**Pseudomonas putida Phospho-2-dehydro-3-deoxyheptonate aldolase (aroF-2) [Q88IB9]**

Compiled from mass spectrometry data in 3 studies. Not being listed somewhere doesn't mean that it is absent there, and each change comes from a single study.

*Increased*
glucose with acetate vs glucose alone — Pseudomonas putida KT2440 wild-type strain cultures — 9.7-fold (n=3)
1 g/L isoprenol vs no isoprenol — Pseudomonas putida KT2440 carrying an empty vector — 5-fold (n=4)
acetate-evolved clone vs parental strain, both grown in 100 mM acetate — genome-reduced Pseudomonas putida KT2440 SEM1.4 cells grown on acetate minimal medium — 6.6-fold (n=4)

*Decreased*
24 h vs 8 h in deepwell plates — Pseudomonas putida KT2440 engineered strain 2595 — quantified only in deepwell 8 h (n=3)
48 h vs 8 h in deepwell plates — Pseudomonas putida KT2440 engineered strain 2595 — quantified only in deepwell 8 h (n=3)